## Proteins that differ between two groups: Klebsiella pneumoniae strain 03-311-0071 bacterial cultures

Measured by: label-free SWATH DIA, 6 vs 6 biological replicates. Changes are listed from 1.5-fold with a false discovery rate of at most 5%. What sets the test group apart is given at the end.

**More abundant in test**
- pduJ – propanediol utilization microcompartment protein PduA [B5XUS8]	270-fold, 6/6 agree
- pduA – propanediol utilization microcompartment protein PduA [B5XUT5]	68-fold, 6/6 agree
- pduE – propanediol dehydratase small subunit PduE [B5XUT1]	47-fold, 6/6 agree
- pduB – propanediol utilization microcompartment protein PduB [B5XUT4]	17-fold, 6/6 agree
- fsa – Fructose-6-phosphate aldolase [B5XZ23]	15-fold, 6/6 agree
- glgS – cell surface composition regulator GlgS [B5XU41]	12-fold, 6/6 agree
- KPK_3709 – formate C-acetyltransferase/glycerol dehydratase family glycyl radical enzyme [B5XYR3]	12-fold, 6/6 agree
- pduC – propanediol dehydratase large subunit PduC [B5XUT3]	12-fold, 6/6 agree
- gldA – glycerol dehydrogenase [B5XZ24]	11-fold, 6/6 agree
- pduP – CoA-acylating propionaldehyde dehydrogenase PduP [B5XUS2]	8.5-fold, 6/6 agree
- pduD – propanediol dehydratase medium subunit PduD [B5XUT2]	7.9-fold, 6/6 agree
- artJ – arginine ABC transporter substrate-binding protein [B5XYM4]	7.3-fold, 6/6 agree
- aglB_1 – 6-phospho-alpha-glucosidase [B5XT65]	6.9-fold, 6/6 agree
- KPK_5359 – Rpn family recombination-promoting nuclease/putative transposase [B5XYJ6]	5.1-fold, 6/6 agree
- KPK_0803 – DUF1889 family protein [B5XUH6]	4.7-fold, 6/6 agree
- iolG – Inositol 2-dehydrogenase [B5Y2S5]	4.7-fold, 6/6 agree
- cbiK – sirohydrochlorin cobaltochelatase [B5XUU9]	4.6-fold, 6/6 agree
- KPK_1202 – ribosome-associated translation inhibitor RaiA [B5XVL7]	4.6-fold, 6/6 agree
- malM – maltose operon protein MalM [B5XXZ4]	4.2-fold, 6/6 agree
- cobJ – precorrin-3B C(17)-methyltransferase [B5XUU7]	3.8-fold, 6/6 agree
- cobM – cobalt-precorrin-4 methyltransferase [B5XUU5]	3.7-fold, 5/6 agree
- KPK_4998 – inosose isomerase [B5Y2T3]	3.4-fold, 6/6 agree
- KPK_2903 – N-acetylmuramic acid 6-phosphate etherase [B5XRA6]	3.3-fold, 6/6 agree
- araF – arabinose ABC transporter substrate-binding protein [B5XPY4]	3-fold, 6/6 agree
- iolE – Inosose dehydratase [B5Y2S3]	2.9-fold, 6/6 agree
- uspF – universal stress protein UspF [B5XRN2]	2.8-fold, 6/6 agree
- KPK_5471 – autoinducer 2 ABC transporter substrate-binding protein [B5XZ55]	2.6-fold, 6/6 agree
- argD – aspartate aminotransferase family protein [B5XN67]	2.6-fold, 6/6 agree
- malE – maltose/maltodextrin ABC transporter substrate-binding protein MalE [B5XXZ7]	2.3-fold, 6/6 agree
- rplX – Large ribosomal subunit protein uL24 [B5XNA4]	2.2-fold, 5/6 agree
- cpxP – cell-envelope stress modulator CpxP [B5XZ42]	2.2-fold, 6/6 agree
- fdoH – formate dehydrogenase subunit beta [B5XZH7]	2.2-fold, 6/6 agree
- KPK_3511 – iron uptake system protein EfeO [B5XXM1]	2-fold, 6/6 agree
- argB – Acetylglutamate kinase [B5XZ17]	2-fold, 6/6 agree
- fdoG – formate dehydrogenase-N subunit alpha [B5XZH6]	2-fold, 6/6 agree
- uraH – hydroxyisourate hydrolase [B5Y0B9]	1.9-fold, 6/6 agree
- hisJ – histidine ABC transporter substrate-binding protein HisJ [B5XNT0]	1.8-fold, 6/6 agree
- KPK_2168 – methionine synthase [B5XQF6]	1.8-fold, 6/6 agree
- aspA – aspartate ammonia-lyase [B5Y373]	1.8-fold, 6/6 agree
- KPK_3898 – zinc ribbon-containing protein [B5XZR1]	1.8-fold, 6/6 agree
- iolH – sugar phosphate isomerase/epimerase [B5Y2S4]	1.8-fold, 6/6 agree
- frdB – succinate dehydrogenase/fumarate reductase iron-sulfur subunit [B5Y347]	1.7-fold, 6/6 agree
- mmsA – CoA-acylating methylmalonate-semialdehyde dehydrogenase [B5Y2T2]	1.7-fold, 6/6 agree
- uspG – universal stress protein UspG [B5XZT5]	1.7-fold, 6/6 agree
- argH – Argininosuccinate lyase [B5XZ16]	1.6-fold, 6/6 agree
- KPK_4991 – 3D-(3,5/4)-trihydroxycyclohexane-1,2-dione acylhydrolase (decyclizing) [B5Y2S6]	1.6-fold, 6/6 agree
- artI – arginine ABC transporter substrate-binding protein [B5XYM1]	1.5-fold, 6/6 agree

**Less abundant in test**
- ytfE – Iron-sulfur cluster repair protein YtfE [B5Y301]	15-fold, 6/6 agree
- KPK_1979 – DUF1971 domain-containing protein [B5XQ75]	13-fold, 6/6 agree
- hcr – NADH oxidoreductase [B5XYC0]	5.1-fold, 6/6 agree
- ilvB – acetolactate synthase large subunit [B5XT76]	3.9-fold, 6/6 agree
- ilvC – Ketol-acid reductoisomerase (NADP(+)) [B5XYZ8]	3.3-fold, 6/6 agree
- purH – Bifunctional purine biosynthesis protein PurH [B5XYD2]	3.1-fold, 6/6 agree
- hcp – Hydroxylamine reductase [B5XYB9]	2.9-fold, 6/6 agree
- purD – phosphoribosylamine--glycine ligase [B5XYD3]	2.7-fold, 6/6 agree
- gpmI – 2,3-bisphosphoglycerate-independent phosphoglycerate mutase [B5XTI8]	2.7-fold, 6/6 agree
- thrA – bifunctional aspartate kinase/homoserine dehydrogenase I [B5Y255]	2.5-fold, 6/6 agree
- purM – Phosphoribosylformylglycinamidine cyclo-ligase [B5XNQ0]	2.4-fold, 6/6 agree
- ilvN – acetolactate synthase 1 small subunit [B5XT77]	2.4-fold, 5/6 agree
- purL – phosphoribosylformylglycinamidine synthase [B5XNI0]	2.4-fold, 6/6 agree
- narG – nitrate reductase subunit alpha [B5XW76]	2.3-fold, 6/6 agree
- nirB – nitrite reductase large subunit [B5XN59]	2.3-fold, 6/6 agree
- leuB – 3-isopropylmalate dehydrogenase [B5Y1W3]	2.2-fold, 6/6 agree
- modA – molybdate ABC transporter substrate-binding protein [B5XZA4]	2.1-fold, 6/6 agree
- glnA – glutamate--ammonia ligase [B5XZI8]	2.1-fold, 6/6 agree
- KPK_4092 – lysine decarboxylase CadA [B5Y0A4]	2.1-fold, 6/6 agree
- cds1 – PLP-dependent cysteine synthase family protein [B5Y0T2]	2-fold, 6/6 agree
- purF – amidophosphoribosyltransferase [B5XNS5]	1.9-fold, 6/6 agree
- thrC – threonine synthase [B5Y253]	1.9-fold, 6/6 agree
- narH – nitrate reductase subunit beta [B5XW77]	1.8-fold, 6/6 agree
- ppc – Phosphoenolpyruvate carboxylase [B5XZ20]	1.8-fold, 6/6 agree
- leuC – 3-isopropylmalate dehydratase large subunit [B5Y1W4]	1.7-fold, 6/6 agree
- eda – bifunctional 4-hydroxy-2-oxoglutarate aldolase/2-dehydro-3-deoxy-phosphogluconate aldolase [B5XQ20]	1.7-fold, 6/6 agree
- purC – Phosphoribosylaminoimidazole-succinocarboxamide synthase [B5XVM9]	1.7-fold, 6/6 agree
- cpsG_2 – phosphomannomutase [B5XPD4]	1.6-fold, 6/6 agree
- pflB – formate C-acetyltransferase [B5XY92]	1.6-fold, 6/6 agree
- metK – S-adenosylmethionine synthase [B5XUA8]	1.5-fold, 6/6 agree

What differed: human serum vs RPMI 1640 medium (2 h). Overnight Luria broth cultures of a clinical Klebsiella pneumoniae isolate were pelleted and resuspended either in pooled human serum or in RPMI 1640 medium, and shaken at 37 °C. Whole-cell proteomes were then compared by label-free SWATH mass spectrometry. Serum is used here to model the conditions bacteria face in the bloodstream during sepsis.

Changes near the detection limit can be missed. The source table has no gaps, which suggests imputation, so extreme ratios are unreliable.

The strongest rises in serum are in the propanediol-utilization microcompartment (pdu) proteins; enzymes of vitamin B12 synthesis (Cob proteins, CbiK), which supply the cobalamin cofactor that propanediol dehydratase needs, are also higher. Proteins of nitrate and nitrite reduction and nitrosative-stress repair (NarG, NirB, Hcp, YtfE) are lower in serum, which fits the nitrate present in RPMI 1640. De novo purine synthesis and branched-chain amino acid synthesis enzymes are also lower in serum.